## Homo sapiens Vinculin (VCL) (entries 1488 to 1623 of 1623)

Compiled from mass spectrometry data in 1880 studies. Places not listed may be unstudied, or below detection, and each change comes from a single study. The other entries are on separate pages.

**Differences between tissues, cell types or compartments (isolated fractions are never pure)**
- microdissected layers of human developing neocortex | cortical plate vs ventricular zone | 4.7x lower (n=4, technical repeats)
- Homo sapiens cultured cells | nucleus vs cytoplasm in mock-infected cells | 3.1x lower (n=4)
- conditioned medium of human DiFi colorectal cancer cells | exomeres vs extracellular vesicle pellet, 2D culture | 9.8x higher (n=3)
- conditioned medium of human DiFi colorectal cancer cells | supermeres vs extracellular vesicle pellet, 2D culture | 11x higher (n=3)
- conditioned medium of human DiFi colorectal cancer cells | exomeres vs extracellular vesicle pellet, 3D culture | 2.9x higher (n=3)
- conditioned medium of human DiFi colorectal cancer cells | supermeres vs extracellular vesicle pellet, 3D culture | 2.7x higher (n=3)
- conditioned medium of human DiFi colorectal cancer cells grown in a 3D hollow-fiber bioreactor | non-vesicular fraction vs small EVs | quantified only in Small EVs (n=4)
- Homo sapiens | embryonic stem cells vs foreskin fibroblasts | 2.3x lower (n=3)
- laser-capture microdissected formalin-fixed lung tissue from humans | epithelium overlying fibroblastic foci vs IPF alveoli | 1.6x lower (n=11)
- laser-microdissected epithelial cells from human fallopian tube lesions and high-grade serous carcinoma | FOXJ1-positive vs FOXJ1-negative epithelium | 2.1x lower (n=25)
- Homo sapiens | fibroblasts vs embryonic stem cells | 3x lower (n=3)
- laser-capture microdissected formalin-fixed lung tissue from humans | fibroblastic foci vs IPF alveoli | 2.1x higher (n=12)
- Homo sapiens foreskin fibroblasts | nuclear vs cytoplasmic fraction, mock-infected | 3.8x lower (n=3)
- Homo sapiens | tumor cell regions vs cancer-associated fibroblast regions | 9.4x lower (n=3)
- FFPE IDH-wild-type glioblastoma tissue sections | yellow vs red HAVOC partition | 1.6x higher (n=3)
- Homo sapiens HEK293F cells | nuclear fraction vs cytoplasmic fraction | 3.8x lower (n=4)
- Homo sapiens | hepatic stellate cells vs hepatocytes | 5.1x higher (n=3)
- Homo sapiens | HepG2 cells vs PH5CH hepatocytes | 2.4x lower (n=3)
- Homo sapiens | HLE cells vs PH5CH hepatocytes | 1.6x higher (n=3)
- Homo sapiens | HT-29 cells vs iPSCs | 4.1x lower (n=3)
- Homo sapiens | hiPS cells vs HEK293 cells, both carrying inducible KRAB-dCas9 | 4.2x higher (n=3)
- Homo sapiens iPSC-derived cortical neurons | neurites vs somata, wild-type ZNF804A | 1.6x higher (n=5)
- Homo sapiens | KURAMOCHI vs OVSAHO cells | 1.6x higher (n=6)
- Homo sapiens | KURAMOCHI vs NIHOVCAR3 cells | 1.6x higher (n=6)
- Homo sapiens | KURAMOCHI vs CAOV3 cells | 2.2x higher (n=6)
- sorted cells of the IDH1-mutant astrocytoma-derived line LGG275 after growth factor withdrawal | CD44-negative GLAST-negative oligodendrocyte-like cells vs CD44-positive GLAST-positive astrocyte-like cells | 7.5x lower (n=3)
- Homo sapiens | liver sinusoidal endothelial cells vs hepatocytes | 2.7x higher (n=3)
- Homo sapiens | low-density vs normal-density neutrophils, both from G-CSF-treated donors | 1.6x lower (n=6)
- laser-microdissected formalin-fixed paraffin-embedded lung sections from people with idiopathic pulmonary fibrosis | blood vessels vs alveoli | 3.8x higher (n=3)
- Homo sapiens | MCF-7 vs HEK293 cells | 1.9x lower (n=3)
- extracellular vesicles from human MDA-MB-231 breast cancer cells | MoVes vs small EVs | 2.5x higher (n=3)
- Homo sapiens | monocytes vs CD8+ T cells | 2.7x higher (n=4)
- serum-free conditioned medium of human MRC5 lung fibroblasts | extracellular vesicle fraction vs soluble factor fraction | 10x lower (n=5)
- human neural stem cells | nucleus vs whole cell input | 2.8x lower (n=4)
- human neural stem cells | nucleus vs cytosol | 3.1x lower (n=4)
- Homo sapiens | hSYN1::dTomato+ neurons vs SOX2::EGFP+ progenitors at day 40 | 1.5x lower (n=3)
- Homo sapiens | hSYN1::dTomato+ neurons vs SOX2::EGFP+ progenitors at day 60 | 2x lower (n=3)
- Homo sapiens | hSYN1::dTomato+ neurons vs SOX2::EGFP+ progenitors at day 90 | 1.5x lower (n=3)
- Homo sapiens | stroma vs tumor epithelium | 3.7x higher (n=15)
- Homo sapiens | PC3 vs 22RV1 cells, both vehicle controls in full medium | 6.5x higher (n=2)
- Homo sapiens | RKO cells vs iPSCs | 5.8x lower (n=3)
- Homo sapiens | tumor cell compartment vs stroma compartment, primary tumor | 14x lower (n=12)
- Homo sapiens | subacromial bursa vs supraspinatus tendon | 1.6x higher (n=7)
- human SW620 colorectal cancer cells | small extracellular vesicles vs cell lysate | 1.8x higher (n=3)
- human SW620 colorectal cancer cells | large extracellular vesicles vs cell lysate | 2.2x higher (n=3)
- Homo sapiens trophectoderm stem cells | extruded nanovesicles vs whole cell lysate | 14x lower (n=5)
- Homo sapiens | whole adipose tissue vs stromal vascular fraction | 2x higher (n=7)

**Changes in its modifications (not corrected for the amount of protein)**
- K1020 acetylation (P18206): human HAP1 cells | HDAC3 knockout with catalytically inactive HDAC3 vs wild type | 1.4x lower (n=3)
- K1024 acetylation (P18206): human HAP1 cells | HDAC3 knockout with catalytically inactive HDAC3 vs wild type | 1.5x lower (n=3)
- K216 acetylation (P18206): human HAP1 cells | MS-275 (3 µM, 24 h) vs untreated | 1.3x higher (n=3)
- K71 acetylation (P18206): human HAP1 cells | MS-275 (3 µM, 24 h) vs untreated | 1.3x higher (n=3)
- K802 ubiquitination (GlyGly-Lys) (P18206): human A549-ACE2 cells | SARS-CoV-2 infection (24 h) vs mock | quantified only in SARS-CoV-2 24 h (n=4)
- K830 acetylation (P18206): human HAP1 cells | HDAC3 knockout with catalytically inactive HDAC3 vs wild type | 1.4x lower (n=3)
- K992 acetylation (P18206): human HAP1 cells | MS-275 (3 µM, 24 h) vs untreated | 1.4x higher (n=3)
- S272 phosphorylation (P18206): human 5637 bladder cancer cells | hypoxia and glucose deprivation vs normoxia and glucose-replete | 5.4x higher (n=3)
- S272 phosphorylation (P18206): human MIA PaCa-2 cells | 10% serum (10 min) vs untreated | 6.1x lower (n=4)
- S272 phosphorylation (P18206): human OVCAR5 ovarian cancer cells | cisplatin for 24 h vs untreated, V5-CT45 cells | quantified only in CT45 untreated (n=4)
- S272 phosphorylation (P18206): human retinal pigment epithelial cells | okadaic acid vs untreated | 1.4x lower (n=3)
- S272 phosphorylation (P18206): human RPE-1 retinal pigment epithelial cells | DYRK1A(WT)-SFB overexpression vs parental | 1.7x higher (n=4)
- S272 phosphorylation (P18206): human RPE-1 retinal pigment epithelial cells | kinase-dead DYRK1A(K188R)-SFB vs wild-type DYRK1A-SFB overexpression | 1.6x lower (n=4)
- S272 phosphorylation (P18206): human T24 bladder cancer cells | hypoxia and glucose deprivation vs normoxia and glucose-replete | 12x higher (n=3)
- S275 phosphorylation (P18206): differentiated human SGBS adipocytes at day 12 vs human SGBS preadipocytes | differentiated adipocytes (solvent) vs preadipocytes | quantified only in preadipocytes (n=4)
- S288 phosphorylation (P18206): human BT-474 cells | 10% serum (10 min) vs untreated | 17x higher (n=4)
- S288 phosphorylation (P18206): human MIA PaCa-2 pancreatic cancer cells | MRTX1257 (24 h) vs DMSO | 1.4x lower (n=4)
- S288 phosphorylation (P18206): differentiated human SGBS adipocytes at day 12 vs human SGBS preadipocytes | differentiated adipocytes (solvent) vs preadipocytes | 4.4x lower (n=4)
- S290 phosphorylation (P18206): human NCI-H358 lung cancer cells | MRTX1257 (72 h) vs DMSO | 1.4x higher (n=4)
- S290 phosphorylation (P18206): human MCF7 breast cancer cells | tamoxifen-resistant (TAMR) vs parental, both serum-starved and unstimulated | 3.5x higher (n=3)
- S290 phosphorylation (P18206): human RPE1 epithelial cells | DYRK1B-SFB overexpression (doxycycline, 36 h) vs DYRK1B control line | 1.7x higher (n=2)
- S290 phosphorylation (P18206): differentiated human SGBS adipocytes at day 12 | 2 µM rosiglitazone vs solvent control | 1.9x lower (n=4)
- S290 phosphorylation (P18206): human pluripotent stem cells differentiating into cerebral organoids | 8 days vs 0 min of differentiation | 2x higher (n=4)
- S345 phosphorylation (P18206): human liver cancer cells | PIM3 overexpression vs control | 2.3x higher (n=3)
- S345 phosphorylation (P18206): human RPE-1 retinal pigment epithelial cells | DYRK1A(WT)-SFB overexpression vs parental | 2.3x higher (n=4)
- S345 phosphorylation (P18206): human RPE-1 retinal pigment epithelial cells | kinase-dead DYRK1A(K188R)-SFB vs wild-type DYRK1A-SFB overexpression | 3.2x lower (n=4)
- S346 phosphorylation (P18206): human NCI-H358 lung cancer cells | MRTX1257 (72 h) vs DMSO | 1.8x higher (n=4)
- S346 phosphorylation (P18206): human liver cancer cells | PIM3 overexpression vs control | 2.3x higher (n=3)
- S346 phosphorylation (P18206): human RPE1 epithelial cells | DYRK1B-SFB overexpression (doxycycline, 36 h) vs DYRK1B control line | 4.5x higher (n=2)
- S346 phosphorylation (P18206): human RPE-1 retinal pigment epithelial cells | DYRK1A(WT)-SFB overexpression vs parental | 3.7x higher (n=4)
- S346 phosphorylation (P18206): human RPE-1 retinal pigment epithelial cells | kinase-dead DYRK1A(K188R)-SFB vs wild-type DYRK1A-SFB overexpression | 6.8x lower (n=4)
- S346 phosphorylation (P18206): differentiated human SGBS adipocytes at day 12 | 2 µM rosiglitazone vs solvent control | 1.9x higher (n=4)
- S346 phosphorylation (P18206): differentiated human SGBS adipocytes at day 12 vs human SGBS preadipocytes | differentiated adipocytes (solvent) vs preadipocytes | 6.2x lower (n=4)
- S346 phosphorylation (P18206): human pluripotent stem cells differentiating into cerebral organoids | 4 days vs 0 min of differentiation | 2x higher (n=4)
- S346 phosphorylation (P18206): human pluripotent stem cells differentiating into cerebral organoids | 8 days vs 0 min of differentiation | 4.8x higher (n=4)
- S346 phosphorylation (P18206): human SW837 colorectal cancer cells | MRTX1257 (72 h) vs DMSO | 1.4x higher (n=4)
- S434 phosphorylation (P18206): human liver cancer cells | PIM3 overexpression vs control | 1.7x higher (n=3)
- S434 phosphorylation (P18206): differentiated human SGBS adipocytes at day 12 | 2 µM rosiglitazone vs solvent control | 2x higher (n=4)
- S434 phosphorylation (P18206): human pluripotent stem cells differentiating into cerebral organoids | 8 days vs 0 min of differentiation | 1.5x higher (n=4)
- S439 phosphorylation (P18206): human cardiac myocytes (HCM) in culture | 10% serum (10 min) vs untreated | 1.9x higher (n=4)
- S566 phosphorylation (P18206): human liver cancer cells | PIM3 overexpression vs control | 4x higher (n=3)
- S566 phosphorylation (P18206): human RPE1 epithelial cells | DYRK1B-SFB overexpression (doxycycline, 36 h) vs DYRK1B control line | 1.8x higher (n=2)
- S566 phosphorylation (P18206): human RPE-1 retinal pigment epithelial cells | DYRK1A(WT)-SFB overexpression vs parental | 3.2x higher (n=4)
- S566 phosphorylation (P18206): human RPE-1 retinal pigment epithelial cells | kinase-dead DYRK1A(K188R)-SFB vs wild-type DYRK1A-SFB overexpression | 4.6x lower (n=4)
- S566 phosphorylation (P18206): human pluripotent stem cells differentiating into cerebral organoids | 4 days vs 0 min of differentiation | 2.8x higher (n=4)
- S566 phosphorylation (P18206): human pluripotent stem cells differentiating into cerebral organoids | 8 days vs 0 min of differentiation | 3.7x higher (n=4)
- S574 phosphorylation (P18206): human RPE1 epithelial cells | DYRK1B-SFB overexpression (doxycycline, 36 h) vs DYRK1B control line | 13x higher (n=2)
- S579 phosphorylation (P18206): washed blood platelets from healthy adult volunteers | CRP-XL (10 µg/ml, 5 min) vs resting | 3.5x higher (n=5)
- S579 phosphorylation (P18206): human HaCaT cells | 10% serum (10 min) vs untreated | 1.6x higher (n=4)
- S579 phosphorylation (P18206): human U251 glioblastoma cells | 10 µM L41 (72 h) vs untreated | 1.5x higher (n=4)
- S579 phosphorylation (P18206): human U251 glioblastoma cells | 10 µM ALGERNON (72 h) vs untreated | 1.9x lower (n=4)
- S721 phosphorylation (P18206): human H1975 lung adenocarcinoma cells | osimertinib-resistant AZR3 vs sensitive parental, both treated with 50 nM osimertinib for 1 h | 2.6x higher (n=3)
- S721 phosphorylation (P18206): human H1975 lung adenocarcinoma cells | osimertinib-resistant AZR4 vs sensitive parental, both treated with 50 nM osimertinib for 1 h | 2.1x higher (n=3)
- S721 phosphorylation (P18206): human NCI-H358 lung cancer cells | MRTX1257 (24 h) vs DMSO | 1.4x higher (n=4)
- S721 phosphorylation (P18206): human liver cancer cells | PIM3 overexpression vs control | 1.9x higher (n=3)
- S721 phosphorylation (P18206): human MCF7 breast cancer cells | tamoxifen-resistant (TAMR) vs parental, both serum-starved and unstimulated | 2.6x higher (n=3)
- S721 phosphorylation (P18206): human OVCAR5 ovarian cancer cells | cisplatin for 24 h vs untreated, V5-CT45 cells | 5x lower (n=4)
- S721 phosphorylation (P18206): human pancreatic tissue | pancreatic tumor vs non-tumor tissue | 4.1x higher (n=15)
- S721 phosphorylation (P18206): human RPE1 epithelial cells | DYRK1B-SFB overexpression (doxycycline, 36 h) vs DYRK1B control line | 6.3x higher (n=2)
- S721 phosphorylation (P18206): differentiated human SGBS adipocytes at day 12 | 2 µM rosiglitazone vs solvent control | 2.9x lower (n=4)
- S721 phosphorylation (P18206): human pluripotent stem cells differentiating into cerebral organoids | 4 days vs 0 min of differentiation | 1.8x higher (n=4)
- S721 phosphorylation (P18206): human pluripotent stem cells differentiating into cerebral organoids | 8 days vs 0 min of differentiation | 2.6x higher (n=4)
- S795 phosphorylation (P18206): human RPE1 epithelial cells | DYRK1B-SFB overexpression (doxycycline, 36 h) vs DYRK1B control line | 1.5x higher (n=2)
- S795 phosphorylation (P18206): differentiated human SGBS adipocytes at day 12 | 2 µM rosiglitazone vs solvent control | 2.4x lower (n=4)
- S809 phosphorylation (P18206): human RPE-1 retinal pigment epithelial cells | DYRK1A(WT)-SFB overexpression vs parental | 1.7x lower (n=4)
- S816 phosphorylation (P18206): human BT-474 cells | 10% serum (10 min) vs untreated | 5.4x lower (n=4)
- S816 phosphorylation (P18206): human cardiac myocytes (HCM) in culture | 10% serum (10 min) vs untreated | 3.4x lower (n=4)
- S820 phosphorylation (P18206): differentiated human SGBS adipocytes at day 12 vs human SGBS preadipocytes | differentiated adipocytes (solvent) vs preadipocytes | quantified only in preadipocytes (n=4)
- S97 phosphorylation (P18206): human BT-474 cells | 10% serum (10 min) vs untreated | 3x higher (n=4)
- T1058 phosphorylation (P18206): human RPE-1 retinal pigment epithelial cells | DYRK1A(WT)-SFB overexpression vs parental | 1.7x higher (n=4)
- T364 phosphorylation (P18206): human ML-1 cells | 10% serum (10 min) vs untreated | 1.6x lower (n=4)
- T378 phosphorylation (P18206): human PANC-1 pancreatic carcinoma cells | vvDD-IL2 vaccinia virus infection vs mock | 1.6x lower (n=4)
- T442 phosphorylation (P18206): human pluripotent stem cells differentiating into cerebral organoids | 8 days vs 0 min of differentiation | 1.4x lower (n=4)
- T672 phosphorylation (P18206): human RPE-1 retinal pigment epithelial cells | DYRK1A(WT)-SFB overexpression vs parental | 1.8x higher (n=4)
- T672 phosphorylation (P18206): human RPE-1 retinal pigment epithelial cells | kinase-dead DYRK1A(K188R)-SFB vs wild-type DYRK1A-SFB overexpression | 2.2x lower (n=4)
- T719 phosphorylation (P18206): differentiated human SGBS adipocytes at day 12 | 2 µM rosiglitazone vs solvent control | 5.9x lower (n=4)
- Y100 phosphotyrosine (P18206): washed blood platelets from healthy adult volunteers | CRP-XL (10 µg/ml, 5 min) vs resting | 1.7x lower (n=5)
- Y100 phosphorylation (P18206): human MIA PaCa-2 cells | 10% serum (10 min) vs untreated | 7.2x higher (n=4)
- Y107 phosphorylation (P18206): human SW620 colorectal carcinoma cells | regorafenib, selumetinib, vemurafenib and GDC-0994 combination vs vehicle | 2.1x higher (n=2)
- Y537 phosphotyrosine (P18206): washed blood platelets from healthy adult volunteers | CRP-XL (10 µg/ml, 5 min) vs resting | 1.6x higher (n=5)
- Y692 phosphorylation (P18206): human H1975 lung adenocarcinoma cells | osimertinib-resistant AZR3 vs sensitive parental, both DMSO-treated | 1.6x higher (n=3)
- Y692 phosphorylation (P18206): human H1975 lung adenocarcinoma cells | osimertinib-resistant AZR4 vs sensitive parental, both DMSO-treated | 1.9x higher (n=3)
- Y692 phosphorylation (P18206): human RPE1 epithelial cells | DYRK1B-SFB overexpression (doxycycline, 36 h) vs DYRK1B control line | 1.5x lower (n=2)
- Y822 phosphorylation (P18206): human ACHN kidney cancer cells with RICTOR shRNA vs human ACHN kidney cancer cells with scrambled shRNA | RICTOR shRNA vs scrambled shRNA, both not irradiated | 2.4x lower (n=4)
- Y822 phosphorylation (P18206): human cardiac myocytes (HCM) in culture | 10% serum (10 min) vs untreated | 2.1x lower (n=4)
- Y822 phosphorylation (P18206): human H1975 lung adenocarcinoma cells | osimertinib-resistant AZR3 vs sensitive parental, both DMSO-treated | 1.7x higher (n=3)
- Y822 phosphorylation (P18206): human H1975 lung adenocarcinoma cells | osimertinib-resistant AZR4 vs sensitive parental, both DMSO-treated | 1.9x higher (n=3)
- Y822 phosphorylation (P18206): human NCI-H358 lung cancer cells | MRTX1257 (72 h) vs DMSO | 1.3x higher (n=4)
- Y822 phosphorylation (P18206): human pluripotent stem cells differentiating into cerebral organoids | 8 days vs 0 min of differentiation | 1.8x higher (n=4)